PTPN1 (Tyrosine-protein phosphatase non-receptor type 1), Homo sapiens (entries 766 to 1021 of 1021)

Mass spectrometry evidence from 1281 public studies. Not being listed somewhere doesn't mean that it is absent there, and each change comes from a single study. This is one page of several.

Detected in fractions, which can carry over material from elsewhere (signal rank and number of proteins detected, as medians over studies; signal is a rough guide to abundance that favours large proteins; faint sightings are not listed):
* fibroblasts, organelles (Homo sapiens with Murine respirovirus) [no. 630 of 6700 (1 study)]
* pancreatic stellate cells, cell surface [no. 340 of 1800 (1 study)]
* NLF cells, plasma membrane [no. 540 of 4300 (1 study)]
* NB-EBC1 cells, plasma membrane [no. 600 of 5000 (1 study)]
* NGP cells, plasma membrane [no. 630 of 5500 (1 study)]
* K562 cells, NP-40-soluble fraction [no. 640 of 5400 (1 study)]
* iPSC-derived cortical neurons, insoluble fraction [no. 500 of 3200 (1 study)]
* THP-1 macrophages, lipid droplets [no. 350 of 1600 (1 study)]
* HEK293 cells, mitochondria [no. 640 of 5200 (4 studies, 490 to 750)]
* HEK293T cells, lysosomes [no. 480 of 2700 (1 study)]
* neuroblastoma xenograft, plasma membrane [no. 600 of 4300 (1 study)]
* 16HBE14o- cells, microvesicles [no. 580 of 3800 (1 study)]
* SK-N-BE(2)-C cells, plasma membrane [no. 660 of 4900 (1 study)]
* Huh7 cells, cytoplasm [no. 720 of 5700 (1 study)]
* rhabdomyosarcoma cells, membranes [no. 640 of 4500 (1 study)]
* HT-1197 cells, amyloid fraction [no. 380 of 1500 (1 study)]
* K562 cells, mitochondria soluble fraction [no. 480 of 2200 (1 study)]
* HEK293F cells, microsomes [no. 620 of 3500 (1 study)]
* IMR-90 cells, insoluble fraction [no. 890 of 7300 (1 study)]
* retinal pigment epithelium, mitochondria-enriched fraction [no. 690 of 4100 (1 study)]
* HCT116 cells, nucleus [no. 740 of 4700 (1 study)]
* fibroblasts, nucleus [no. 900 of 6600 (1 study)]
* fibroblasts, nucleus (Homo sapiens with Murine respirovirus) [no. 900 of 6600 (1 study)]
* U2OS cells, mitochondria [no. 520 of 2100 (1 study)]
* HEK293T cells, mitochondria [no. 640 of 2800 (2 studies, 630 to 650)]
* Kelly cells, plasma membrane [no. 700 of 3400 (1 study)]
* metastatic melanoma tissue, extracellular vesicles [no. 960 of 6000 (1 study)]
* U2OS cells, mitochondrial membranes [no. 740 of 3600 (1 study)]
* brain microvascular endothelial cells, extracellular vesicles [no. 680 of 2900 (1 study)]
* MDS-L cells, nucleus [no. 640 of 2400 (1 study)]
* HUVEC, culture medium [no. 730 of 3100 (1 study)]
* HEK293 cells, soluble fraction [no. 880 of 4300 (1 study)]
* SK-N-AS cells, plasma membrane [no. 890 of 4400 (1 study)]
* BxPC-3 cells, culture medium [no. 680 of 2600 (1 study)]
* brain white matter, myelin [no. 920 of 4600 (1 study)]
* plasma cells, cell surface [no. 840 of 3500 (1 study)]
* iPSC-derived cardiac fibroblast matrix, decellularized extracellular matrix [no. 1100 of 5700 (1 study)]
* NCI-H358 cells in decellularized lung scaffold, extracellular matrix extract (Homo sapiens with Rattus norvegicus) [no. 780 of 3000 (1 study)]
* HCT116 cells, mitochondria [no. 750 of 2700 (1 study)]
* myoblasts, membranes [no. 820 of 3000 (1 study)]
* umbilical vein endothelial cells, mitochondria [no. 820 of 2900 (1 study)]
* A549 cells, early endosomes (Homo sapiens with Influenza A virus) [no. 1400 of 7400 (1 study)]
* BEAS-2B cells, cytoplasm [no. 990 of 3800 (1 study)]
* foreskin fibroblasts, cytoplasm [no. 1200 of 5900 (1 study)]
* U2OS cells, mitochondria-enriched membranes [no. 1000 of 3900 (1 study)]
* RPE1 cells, chromatin [no. 1200 of 4600 (1 study)]
* kidney organoids, cellular fraction [no. 1100 of 4100 (1 study)]
* A549 cells, late endosomes (Homo sapiens with Influenza A virus) [no. 1500 of 7200 (1 study)]
* HEK293T cells, extracellular vesicles [no. 1200 of 4200 (1 study)]
* 16HBE14o- cells, microvesicles (Homo sapiens with Mycobacteroides abscessus) [no. 1300 of 4500 (1 study)]
* NBL-S cells, plasma membrane [no. 1300 of 4800 (1 study)]
* LAPC-4 cells, extracellular vesicles [no. 1400 of 5600 (1 study)]
* BLaER1 cells, chromatin [no. 1300 of 4800 (1 study)]
* engineered vascular tissue, ECM-enriched extract (guanidine) [no. 1900 of 7800 (1 study)]
* engineered vascular tissue, soluble extract [no. 2000 of 8100 (1 study)]

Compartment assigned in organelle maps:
* endoplasmic reticulum [U2OS cells, Flp-In 293 cells, liver, HEK293 cells, SGBS adipocytes, THP-1 cells, iNeurons, CFBE41o- cells, A549 cells]

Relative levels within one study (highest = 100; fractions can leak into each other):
* pleura cancer cell lines 100, thyroid cancer cells 81, upper aerodigestive tract cancer cell lines 78, soft tissue cancer cell lines 68, down to prostate cancer cell lines 33
* hCMEC/D3 cells crude membranes 100, hCMEC/D3 cells plasma membrane 76, HBMEC/ciB cells crude membranes 72, HBMEC/ciB cells plasma membrane 46
* HCC1569 cells 100, MCF7 cells 40, SK-BR-3 cells 37, BT-549 cells 37, down to HCC1187 cells 24
* HCC1419 cells 100, BT-20 cells 75, MCF7 cells 74, MDA-MB-157 cells 72, down to CAL-51 cells 43
* MDA-MB-231 cells 100, HCC2157 cells 76, SUM185PE cells 63, HCC1937 cells 61, down to HCC1599 cells 48
* RKO cells 100, HT-29 cells 42, induced pluripotent stem cells 31
* EBV B lymphoblastoid cells cell surface 100, RS4;11 cells cell surface 56, BEL-1 cells cell surface 56, KOPN-8 cells cell surface 44, down to SUP-B15 cells cell surface 15
* UT-7 cells 100, SET-2 cells 43, SD-1 cells 29, RS4;11 cells 27, down to PLB-985 cells 11
* SK-MEL-3 cells 100, G-361 cells 50, SK-MEL-1 cells 43, RPMI-7951 cells 33, down to A375 cells 18
* TALL-104 cells 100, COG-LL-356h cells 84, KOPN-8 cells 82, CCRF-SB cells 72, down to SUP-B15 cells 40
* SU.86.86 cells 100, KYSE-270 cells 70, TT cells 23, COR-L24 cells 22
* 2102Ep cells 100, embryonic stem cells 60
* HFE cells 100, MKN cells 29, NUGC cells 16
* iPSC-derived endothelial cells 100, HUVEC 98, induced pluripotent stem cells 38
* fractions of trophectoderm stem cells: nanovesicles 100, whole 58, extracellular vesicles 34
* CAL-33 cells 100, Jurkat cells 46, SK-N-AS cells 40, HEK293T cells 34
* SNU-182 cells 100, PH5CH hepatocytes 70, HLF cells 69, HepG2 cells 61, down to Hep3B cells 27
* MCF7 cells 100, SK-MEL-2 cells 69, BLM cells 65, SK-MEL-147 cells 60, down to Jurkat cells 42
* SW1990 cells 100, AsPC-1 cells 43, Panc 10.05 cells 43, PANC-1 cells 34, down to MIA PaCa-2 cells 20
* SNU-182 cells 100, PH5CH cells 70, HLF cells 69, HepG2 cells 61, down to Hep3B cells 27
* ES-2 cells 100, OVSAHO cells 90, KURAMOCHI cells 84, CaOV3 cells 76, down to A2780 cells 39
* gastric tumor tissue immune cells 100, gastric tumor tissue 99, gastric tumor stroma 49
* MOLM-16 cells 100, K562 cells 40, NOMO-1 cells 27
* MDA-MB-231 cells 100, MCF10A cells 50, BT-549 cells 29
* fractions of HEK293T cells: REEP5-positive ER membrane vesicles 100, microsomes 11, whole 4
* fractions of HEK293T cells: SEC61b-positive ER membrane vesicles 100, microsomes 18, whole 11

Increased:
* PRDX6 knockdown vs control siRNA [human A549 lung carcinoma cells]: 3.3× (n=3)
* PRDX6 knockdown vs control siRNA, both with 4 Gy ionizing radiation [human A549 lung carcinoma cells]: quantified only in PRDX6 KD + radiation (n=3)
* ulcerative colitis affected area vs control [ascending colon biopsies from pediatric patients]: 2.1× (n=30)
* ulcerative colitis affected area vs non-affected area [ascending colon biopsies from pediatric patients]: 3.5× (n=9)
* triple-negative breast tumor vs matched adjacent non-tumor tissue [surgically resected breast tissue from patients with triple-negative breast cancer]: 1.7× (n=9)
* 48 h after BCR stimulation vs before stimulation [primary chronic lymphocytic leukemia B cells from peripheral blood of patients, cultured ex vivo]: 2.3× (n=6)
* 96 h after BCR stimulation vs before stimulation [primary chronic lymphocytic leukemia B cells from peripheral blood of patients, cultured ex vivo]: 3.7× (n=6)
* colorectal cancer vs adenoma [colorectal carcinoma tissue vs colorectal adenoma tissue]: 1.7× (n=30)
* doxycycline-induced anti-PRSS35 shRNA vs anti-PRSS35 shRNA without doxycycline (DMSO) [extracellular matrix purified from cultured human dermal fibroblasts with inducible shRNA, treated with sorbitol]: 1.9× (n=3)
* Barrett's esophagus vs normal esophagus [esophageal biopsies from humans]: 3.1× (n=5)
* HSV-1 infection 36 h vs 0 h [human gingival fibroblasts cultured in vitro]: 1.6× (n=3)
* HSV-1 infection 48 h vs 0 h [human gingival fibroblasts cultured in vitro]: 1.8× (n=3)
* HSV-1 infection 72 h vs 0 h [human gingival fibroblasts cultured in vitro]: 1.6× (n=3)
* gefitinib-resistant HCC827/GR vs parental HCC827 [human HCC827 lung adenocarcinoma cells]: 1.5× (n=3)
* BRG1 knockout after 8 months vs early time point [human HCT116 colorectal cancer cells]: 1.4× (n=2)
* MG132 vs DMSO in cysteine-free medium [human HEK293T cells]: 1.7× (n=4)
* HCMV infection (72 h) vs mock, in ZAP knockout cells [human HFF-1 foreskin fibroblasts]: 1.7× (n=4)
* venetoclax-azacitidine resistant subline vs parental [human HL-60 acute myeloid leukemia cells]: 1.5× (n=4)
* sodium butyrate plus IL-5 (5 days) vs undifferentiated [human HL-60 clone 15 cells]: 1.6× (n=4)
* narciclasine (24 h) vs DMSO [human HMC3 microglial cells]: 1.6× (n=3)
* 50 µM mitragynine (24 h) vs DMSO vehicle [human HT-29 colorectal adenocarcinoma cells]: 1.8× (n=5)
* ADAM15 siRNA knockdown vs non-targeting control siRNA [serum-free conditioned medium of human HTB94 chondrosarcoma cells]: 1.5× (n=3)
* ionizing radiation-induced senescence vs proliferating cells [human hTERT RPE-1 retinal pigment epithelial cells]: 2.1× (n=4)
* PRDX6 siRNA vs non-targeting siRNA, in senescent cells [ionizing radiation-induced senescent human hTERT RPE-1 cells]: 1.9× (n=8)
* replicative senescent vs proliferative [NP-40-soluble fraction of human IMR90 lung fibroblasts]: 1.5× (n=4)
* Ngn2-induced neurons (18 days) vs hiPSCs [human hiPSC-derived Ngn2-induced neurons vs human hiPSCs]: 1.5× (n=2)
* day 1 vs day 0 of neuronal differentiation [H9 human embryonic stem cells differentiating into induced neurons by NGN2 induction]: 1.3× (n=2)
* day 2 vs day 0 of neuronal differentiation [H9 human embryonic stem cells differentiating into induced neurons by NGN2 induction]: 1.4× (n=2)
* day 4 vs day 0 of neuronal differentiation [H9 human embryonic stem cells differentiating into induced neurons by NGN2 induction]: 1.3× (n=2)
* day 6 vs day 0 of neuronal differentiation [H9 human embryonic stem cells differentiating into induced neurons by NGN2 induction]: 1.5× (n=2); this study has 4 more such comparisons
* 9 days of differentiation vs undifferentiated iPSCs [human iPSC-derived NGN2-induced glial-free excitatory neurons (igNeurons) differentiated from iPSCs]: 2.6× (n=3)
* day 40 neurons vs undifferentiated iPSCs [human iPSC-derived NGN2-induced glial-free excitatory neurons (igNeurons) differentiated from iPSCs]: 4.5× (n=3)
* day 7 of neuronal induction vs undifferentiated iPSCs [human iPSC-derived cells carrying doxycycline-inducible NGN2, cultured feeder-free]: 2× (n=3)
* day 14 of neuronal induction vs undifferentiated iPSCs [human iPSC-derived cells carrying doxycycline-inducible NGN2, cultured feeder-free]: 2.2× (n=3)
* Crohn's disease vs healthy control [intestinal biopsies (ileum or colon) from newly diagnosed, treatment-naive patients and healthy controls]: 2.4× (n=67)
* JC polyomavirus infection (day 14) vs mock infection [small extracellular vesicles from the supernatant of human iPSC-derived astrocytes]: 2× (n=4)
* JC polyomavirus infection (day 21) vs mock infection [small extracellular vesicles from the supernatant of human iPSC-derived astrocytes]: 2.2× (n=4)
* iPSC-derived endothelial cells (day 21) vs undifferentiated iPSCs [human iPSC-derived endothelial cells vs human induced pluripotent stem cells]: 2.4× (n=3)
* IFNγ plus LPS (48 h) vs untreated [macrophages differentiated from human induced pluripotent stem cells]: 2.8× (n=3)
* IFNγ plus LPS vs IL-4 (48 h) [macrophages differentiated from human induced pluripotent stem cells]: 2.7× (n=3)
* LPS (24 h) vs unstimulated [human iPSC-derived macrophages (KOLF2 line) differentiated in culture]: 1.7× (n=3)
* LPS (100 ng/ml, 24 h) vs untreated [human iPSC-derived microglia from healthy control lines]: 3.3× (n=2, technical repeats)
* day 7 of neuronal differentiation vs undifferentiated iPSCs [human KOLF2.1J iPSCs differentiated into neurons in culture]: 3.5× (n=5)
* day 10 of neuronal differentiation vs undifferentiated iPSCs [human KOLF2.1J iPSCs differentiated into neurons in culture]: 3.4× (n=5)
* day 14 of neuronal differentiation vs undifferentiated iPSCs [human KOLF2.1J iPSCs differentiated into neurons in culture]: 3.8× (n=5)
* day 21 of neuronal differentiation vs undifferentiated iPSCs [human KOLF2.1J iPSCs differentiated into neurons in culture]: 4.1× (n=5)
* day 28 of neuronal differentiation vs undifferentiated iPSCs [human KOLF2.1J iPSCs differentiated into neurons in culture]: 3.7× (n=5)
* day 5 vs day 0 of doxycycline-induced NGN3 differentiation [human NGN3-inducible iPSC-derived neurons (NGN3m line) differentiated in culture]: 2× (n=3)
* day 5 vs day 3 of doxycycline-induced NGN3 differentiation [human NGN3-inducible iPSC-derived neurons (NGN3m line) differentiated in culture]: 1.8× (n=3)
* day 4 of differentiation vs day 0 iPSCs [human Ff-I01 iPSCs differentiated into hepatocyte-like cells in 2D culture]: 1.6× (n=2)
* day 7 of differentiation vs day 0 iPSCs [human Ff-I01 iPSCs differentiated into hepatocyte-like cells in 2D culture]: 2.4× (n=3)
* day 9 of differentiation vs day 0 iPSCs [human Ff-I01 iPSCs differentiated into hepatocyte-like cells in 2D culture]: 2.2× (n=3)
* day 11 of differentiation vs day 0 iPSCs [human Ff-I01 iPSCs differentiated into hepatocyte-like cells in 2D culture]: 1.8× (n=3); this study has 3 more such comparisons
* hepatocellular carcinoma tumor vs adjacent non-tumor tissue [liver tissue from patients with hepatocellular carcinoma]: 2.8× (n=124)
* 10 nM R1881 vs ethanol vehicle [human LNCaP cells grown in charcoal-stripped serum medium]: 2.1× (n=3)
* day 15 of differentiation vs day 0, wild type [human LUHMES cells differentiated towards neurons in culture]: 1.9× (n=3)
* M1 macrophages vs monocytes [monocyte-derived myeloid cells from healthy human blood donors vs monocytes from healthy human blood donors]: 8.3× (n=3)
* M2 macrophages vs monocytes [monocyte-derived myeloid cells from healthy human blood donors vs monocytes from healthy human blood donors]: 3.2× (n=3)
* doxycycline-induced expanded PABPN1 (Ala16) vs vehicle [cytosolic fraction of human MB135 myoblasts with inducible PABPN1 Ala16]: 1.6× (n=3)
* TGF-β1 (10 days) vs untreated [human MCF10A cells]: 1.5× (n=2)
* cisplatin-resistant vs cisplatin-sensitive [human MDA-MB-231 triple-negative breast cancer cells]: 1.5× (n=3)
* palbociclib (7 days) vs DMSO, in serum-containing medium [human MDA-MB-231 breast cancer cells]: 1.7× (n=2)
* palbociclib (7 days) vs DMSO, serum-free medium for the last 24 h [human MDA-MB-231 breast cancer cells]: 1.6× (n=3)
* palbociclib (7 days) vs DMSO [serum-free culture medium of human MDA-MB-231 breast cancer cells]: 1.7× (n=3)
* MDA-MB-231 triple-negative breast cancer cells vs non-tumorigenic MCF-10A cells [human MDA-MB-231 breast cancer cells vs human MCF-10A breast epithelial cells]: 2× (n=9)
* M1 polarization (LPS + IFN-gamma) vs M2 polarization (IL-4 + IL-13) [in vitro polarized macrophages derived from blood monocytes of healthy donors]: 2.4× (n=3)
* differentiation time point 10 vs time point 1 [human iPSC-derived patterned motor neurons]: 3.1× (n=2)
* acinar cell carcinoma vs normal [formalin-fixed paraffin-embedded pancreas tissue from people]: 2× (n=9)
* pancreatic ductal adenocarcinoma vs normal [formalin-fixed paraffin-embedded pancreas tissue from people]: 2.3× (n=9)
* doxycycline-induced EWSR1-FLI1 knockdown vs untreated [human RD-ES Ewing sarcoma cells with doxycycline-inducible EWSR1-FLI1 shRNA]: 1.6× (n=3)
* HFrEF with right ventricular dysfunction vs non-failing donor hearts [right ventricular myocardium of human hearts]: 1.7× (n=10)
* palbociclib alone (enlarged) vs palbociclib plus Torin1 for 6 days [human RPE1 cells arrested in G1 with palbociclib]: 1.8× (n=3)
* enlarged cells vs contact-inhibited cells, both in palbociclib for 6 days [human RPE1 cells arrested in G1 with palbociclib]: 1.6× (n=3)
* FLCN knockout vs FLCN wild-type [human RPTEC/TERT1 renal proximal tubular epithelial cells]: 1.6× (n=3)
* differentiation for 10 days vs undifferentiated, wild type [human SH-SY5Y neuroblastoma cells]: 1.7× (n=3)
* 2 days after wounding vs 1 day after wounding [full-thickness skin biopsies from leg wounds of healthy older adults]: 1.6× (n=14)
* 7 days after wounding vs 1 day after wounding [full-thickness skin biopsies from leg wounds of healthy older adults]: 1.7× (n=14)
* oxaliplatin vs untreated, both with scramble siRNA [human SW620 colorectal cancer cells]: 2.3× (n=3)
* oxaliplatin vs untreated, both with OGT knockdown [human SW620 colorectal cancer cells]: 1.8× (n=3)
* 20 nm ammonium gold nanoparticles (15 µg/mL, 24 h) vs untreated [undifferentiated human THP-1 monocytic cells]: 1.5× (n=3)
* LPS + IFNγ (48 h) vs PBS control [PMA-differentiated human THP-1 macrophages]: 2.7× (n=4)
* DON plus prostratin vs untreated [human U1 promonocytic cells latently infected with HIV-1]: 1.3× (n=3)
* aging vs control [human WI-38 fibroblast cells]: 1.6×

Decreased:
* 22Rv1 prostate cancer cells vs benign RWPE-1 cells, both in MEM [human 22Rv1 prostate cancer cells vs human RWPE-1 benign prostate epithelial cells]: 2.8× (n=3)
* dBET6-resistant vs parental [human A1847 ovarian cancer cells]: 1.6× (n=4)
* thalidomide-degrader-resistant vs parental [human A1847 ovarian cancer cells]: 1.7× (n=4)
* BT-549 triple-negative breast cancer cells vs non-tumorigenic MCF-10A cells [human BT-549 breast cancer cells vs human MCF-10A breast epithelial cells]: 1.6× (n=9)
* Plasmax vs EMEM culture medium [human CRL-1620 brain cancer cells]: quantified only in EMEM (n=3)
* Torin vs DMSO [cultured human cells (FamC set)]: 1.4× (n=4)
* MRPS31 knockout vs wild type [human HEK293 cells]: 1.7× (n=4)
* COX6B1 knockout vs wild type [human HEK293 cells]: 1.5× (n=3)
* basal-out suspension culture vs Matrigel culture, both in differentiation medium for 6 days [human jejunal enteroids derived from adult stem cells]: 2.6× (n=4)
* apical-out suspension culture vs Matrigel culture, both in differentiation medium for 6 days [human jejunal enteroids derived from adult stem cells]: 2.4× (n=4)
* day 34 vs day 22 of differentiation [kidney organoids differentiated from human induced pluripotent stem cells]: 2.1× (n=3)
* differentiation day 2 (48 h) vs proliferating myoblasts (day -1) [immortalized human KM155C25 skeletal muscle satellite cells]: 1.4× (n=3)
* differentiation day 3 (72 h) vs proliferating myoblasts (day -1) [immortalized human KM155C25 skeletal muscle satellite cells]: 1.4× (n=3)
* differentiation day 4 (96 h) vs proliferating myoblasts (day -1) [immortalized human KM155C25 skeletal muscle satellite cells]: 1.4× (n=3)
* LNCaP prostate cancer cells vs benign RWPE-1 cells, both in MEM [human LNCaP prostate cancer cells vs human RWPE-1 benign prostate epithelial cells]: 3.1× (n=3)
* M2a vs M1 polarization, both in 2D culture [human macrophages cultured on type I collagen]: 3.1× (n=2)
* M2a (M-CSF, then IL-4 and IL-13) vs M1 (GM-CSF, then LPS and IFN-γ) [primary human monocyte-derived macrophages differentiated in vitro from blood CD14+ monocytes]: 4.9× (n=4)
* M2c (M-CSF, then IL-10) vs M1 (GM-CSF, then LPS and IFN-γ) [primary human monocyte-derived macrophages differentiated in vitro from blood CD14+ monocytes]: 2.6× (n=4)
* day 120 vs day 40 in hSYN1::dTomato+ neurons [hSYN1::dTomato-positive cells FACS-sorted from telencephalic organoids grown from human H9 dual reporter stem cells]: 1.5× (n=3)
* PC3 prostate cancer cells vs benign RWPE-1 cells, both in MEM [human PC3 prostate cancer cells vs human RWPE-1 benign prostate epithelial cells]: 2.3× (n=3)
* H2O2 (5 min) vs untreated [chromatin fraction of human U2OS cells]: 1.6× (n=4)
* H2O2 (20 min) vs untreated [chromatin fraction of human U2OS cells]: 1.9× (n=4)

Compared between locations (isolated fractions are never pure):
* embryonal carcinoma cells vs foreskin fibroblasts [Homo sapiens]: quantified only in EC cells (n=3)
* immune-enriched vs tumor-enriched cellular neighborhood [archival FFPE triple-negative breast cancer tissue, laser-microdissected cellular neighborhoods]: 2.2× higher (n=4)
* membrane/organelle fraction vs cytosol, resting cells [Homo sapiens CD4+ T cells]: 4.4× higher (n=3)
* isolated cerebral vessels vs bulk cortical tissue [cortical brain tissue of healthy adult humans]: 2.6× higher (n=4)
* nucleus vs cytoplasm in mock-infected cells [Homo sapiens cultured cells]: 5.2× lower (n=4)
* cultured fibroblasts vs cultured keratinocytes [Homo sapiens]: 4.1× lower (n=5)
* embryonic stem cells vs foreskin fibroblasts [Homo sapiens]: quantified only in hESCs (n=3)
* fibroblasts vs embryonic stem cells [Homo sapiens]: 1.5× higher (n=3)
* fibroblasts vs iPSCs [Homo sapiens]: 1.3× higher (n=3)
* foreskin fibroblasts vs H9 embryonic stem cells [Homo sapiens]: 1.4× higher (n=3)
* foreskin fibroblasts vs HS980 embryonic stem cells [Homo sapiens]: 1.4× higher (n=3)
* nuclear vs cytoplasmic fraction, mock-infected [Homo sapiens foreskin fibroblasts]: 2.1× lower (n=3)
* tumor cell regions vs cancer-associated fibroblast regions [Homo sapiens]: 2× higher (n=3)
* plasma membrane vs crude membrane in HBMEC/ciB cells [Homo sapiens HBMEC/ciB cells]: 1.6× lower (n=3)
* HBMEC/ciB vs hCMEC/D3 plasma membrane [Homo sapiens plasma membrane]: 1.6× lower (n=3)
* microsomes vs cell lysate [human HEK293T cells expressing cleavable epitope-tagged SEC61b]: 1.6× higher (n=3)
* hepatic stellate cells vs hepatocytes [Homo sapiens]: 3.8× higher (n=3)
* HT-29 cells vs iPSCs [Homo sapiens]: 1.4× higher (n=3)
* HUVECs vs iPSCs [Homo sapiens]: 2.6× higher (n=3)
* liver sinusoidal endothelial cells vs hepatocytes [Homo sapiens]: 3.9× higher (n=3)
* MCF-7 vs HEK293 cells [Homo sapiens]: 5.2× higher (n=3)
* MoVes vs small EVs [extracellular vesicles from human MDA-MB-231 breast cancer cells]: 1.6× lower (n=3)
* hSYN1::dTomato+ neurons vs SOX2::EGFP+ progenitors at day 40 [Homo sapiens]: 2× higher (n=3)
* hSYN1::dTomato+ neurons vs SOX2::EGFP+ progenitors at day 60 [Homo sapiens]: 1.8× higher (n=3)
* hSYN1::dTomato+ neurons vs SOX2::EGFP+ progenitors at day 90 [Homo sapiens]: 1.5× higher (n=3)
* hSYN1::dTomato+ neurons vs SOX2::EGFP+ progenitors at day 120 [Homo sapiens]: 1.4× higher (n=3)
* RKO cells vs iPSCs [Homo sapiens]: 3.3× higher (n=3)
* extracellular vesicles vs whole cell lysate [Homo sapiens trophectoderm stem cells]: 1.6× lower (n=6)

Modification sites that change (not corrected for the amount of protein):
* K247 acetylation (P18031): HDAC3 knockout with catalytically inactive HDAC3 vs wild type [human HAP1 cells]: 1.5× higher (n=3)
* K347 acetylation (P18031): HDAC3 knockout with catalytically inactive HDAC3 vs wild type [human HAP1 cells]: 1.7× higher (n=3)
* S118 phosphorylation (P18031): okadaic acid vs untreated [human retinal pigment epithelial cells]: 1.5× higher (n=3)
* S15 phosphorylation (P18031): 10% serum (10 min) vs untreated [human HepG2 cells]: 18× lower (n=4)
* S205 phosphorylation (P18031): 10% serum (10 min) vs untreated [human ML-1 cells]: 3.7× lower (n=4)
* S295 phosphorylation (P18031): HBSS starvation (1 h) vs fed DMEM [human A549 cells]: 1.5× lower (n=6)
* S295 phosphorylation (P18031): 10% serum (10 min) vs untreated [human cardiac myocytes (HCM) in culture]: 1.8× higher (n=4)
* S295 phosphorylation (P18031): MRTX1257 (24 h) vs DMSO [human NCI-H358 lung cancer cells]: 1.8× lower (n=4)
* S295 phosphorylation (P18031): M2a (M-CSF, then IL-4 and IL-13) vs M1 (GM-CSF, then LPS and IFN-γ) [primary human monocyte-derived macrophages differentiated in vitro from blood CD14+ monocytes]: 8.6× lower (n=4)
* S295 phosphorylation (P18031): MRTX1257 (24 h) vs DMSO [human SW837 colorectal cancer cells]: 1.6× lower (n=4)
* S295 phosphorylation (P18031): MRTX1257 (72 h) vs DMSO [human SW837 colorectal cancer cells]: 1.8× lower (n=4)
* S352 phosphorylation (P18031): RICTOR shRNA vs scrambled shRNA, both not irradiated [human ACHN kidney cancer cells with RICTOR shRNA vs human ACHN kidney cancer cells with scrambled shRNA]: 3.7× higher (n=4)
* S352 phosphorylation (P18031): 10% serum (10 min) vs untreated [human cardiac myocytes (HCM) in culture]: 1.8× higher (n=4)
* S352 phosphorylation (P18031): Salmonella infection (30 min) vs uninfected [human HCT116 cells]: 3× higher (n=3)
* S352 phosphorylation (P18031): Salmonella infection (2 h) vs uninfected [human HCT116 cells]: 2.6× higher (n=3)
* S352 phosphorylation (P18031): cisplatin for 24 h vs untreated, V5 control cells [human OVCAR5 ovarian cancer cells]: 1.9× lower (n=4)
* S352 phosphorylation (P18031): cisplatin for 24 h vs untreated, V5-CT45 cells [human OVCAR5 ovarian cancer cells]: 1.8× lower (n=4)
* S365 phosphorylation (P18031): copanlisib (24 h) vs vehicle control (24 h) [human pancreatic ductal adenocarcinoma cells]: 1.9× lower (n=3)
* S365 phosphorylation (P18031): copanlisib plus subasumstat (24 h) vs vehicle control (24 h) [human pancreatic ductal adenocarcinoma cells]: 1.9× lower (n=3)
* S378 phosphorylation (P18031): activation for 6 h vs unstimulated [human Jurkat T cells]: 1.6× higher (n=3)
* S378 phosphorylation (P18031): cisplatin for 24 h vs untreated, V5-CT45 cells [human OVCAR5 ovarian cancer cells]: 1.6× lower (n=4)
* S378 phosphorylation (P18031): vvDD-IL2 vaccinia virus infection vs mock [human PANC-1 pancreatic carcinoma cells]: 1.9× higher (n=4)
* S378 phosphorylation (P18031): USP7 inhibitor (2 h) vs untreated [human retinal pigment epithelial cells]: 1.4× lower (n=3)
* S378 phosphorylation (P18031): okadaic acid vs untreated [human retinal pigment epithelial cells]: 1.8× higher (n=3)
* S386 phosphorylation (P18031): MRTX1257 (24 h) vs DMSO [human MIA PaCa-2 pancreatic cancer cells]: 2× lower (n=4)
* S386 phosphorylation (P18031): vvDD-IL2 vaccinia virus infection vs mock [human PANC-1 pancreatic carcinoma cells]: 1.4× lower (n=4)
* S386 phosphorylation (P18031): 4 days vs 0 min of differentiation [human pluripotent stem cells differentiating into cerebral organoids]: 1.5× lower (n=4)
* S386 phosphorylation (P18031): 8 days vs 0 min of differentiation [human pluripotent stem cells differentiating into cerebral organoids]: 1.6× lower (n=4)
* S50 phosphorylation (P18031): 10% serum (10 min) vs untreated [human BT-474 cells]: 1.6× lower (n=4)
* S50 phosphorylation (P18031): 10% serum (10 min) vs untreated [human cardiac myocytes (HCM) in culture]: 2.4× lower (n=4)
* S50 phosphorylation (P18031): 10% serum (10 min) vs untreated [human DLD-1 cells]: 2.1× lower (n=4)
* S50 phosphorylation (P18031): 10% serum (10 min) vs untreated [human HaCaT cells]: 2.4× lower (n=4)
* S50 phosphorylation (P18031): 10% serum (10 min) vs untreated [human ML-1 cells]: 1.9× lower (n=4)
* S50 phosphorylation (P18031): USP7 inhibitor (2 h) vs untreated [human retinal pigment epithelial cells]: 1.3× higher (n=3)
* S50 phosphorylation (P18031): USP7 inhibitor (4 h) vs untreated [human retinal pigment epithelial cells]: 1.8× higher (n=2)
* S50 phosphorylation (P18031): DYRK1A(WT)-SFB overexpression vs parental [human RPE-1 retinal pigment epithelial cells]: 1.5× higher (n=4)
* S50 phosphorylation (P18031): kinase-dead DYRK1A(K188R)-SFB vs wild-type DYRK1A-SFB overexpression [human RPE-1 retinal pigment epithelial cells]: 1.9× lower (n=4)
* S50 phosphorylation (P18031): 2 µM rosiglitazone vs solvent control [differentiated human SGBS adipocytes at day 12]: 3.4× lower (n=4)
* Y46 tyrosine phosphorylation (P18031): 3-IB-PP1 (15 min) vs DMSO [human TMD8 B-cell lymphoma cells expressing analog-sensitive CSK-T266G]: 2× higher (n=2)
* Y66 phosphotyrosine (P18031): BTK L528W vs wild-type BTK, both DMSO-treated [human TMD8 lymphoma cells expressing BTK]: 3.7× higher (n=2)
* Y66 phosphotyrosine (P18031): pirtobrutinib vs DMSO in wild-type BTK cells [human TMD8 lymphoma cells expressing BTK]: 1.3× higher (n=2)